Title: Caenorhabditis elegans klp-7 – Kinesin-like protein [G5ED75]

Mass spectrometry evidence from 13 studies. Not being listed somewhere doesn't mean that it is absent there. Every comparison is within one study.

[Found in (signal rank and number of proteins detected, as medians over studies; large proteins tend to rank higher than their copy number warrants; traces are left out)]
- young adult: rank 1200 of 5400 (1 study)
- whole animal: rank 1900 of 5000 (3 studies, 1700 to 2300)
- whole organism: rank 2000 of 4800 (4 studies, 1600 to 2700)
- whole body: rank 2400 of 5100 (3 studies, 840 to 3400)

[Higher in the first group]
- added Sip1 vs no added chaperone [insoluble fraction of lysate from non-synchronized hsp-17 deletion Caenorhabditis elegans heated at 37 °C]: 5.7-fold (n=4)

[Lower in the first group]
- added Hsp17 vs no added chaperone [soluble fraction of lysate from non-synchronized hsp-17 deletion Caenorhabditis elegans heated at 37 °C]: 2.1-fold (n=4)
- added Sip1 vs no added chaperone [soluble fraction of lysate from non-synchronized hsp-17 deletion Caenorhabditis elegans heated at 37 °C]: 3.8-fold (n=4)

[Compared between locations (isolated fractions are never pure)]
- gonad vs intestine, tissue pooled from five worms [Caenorhabditis elegans]: 6.4-fold higher (n=4)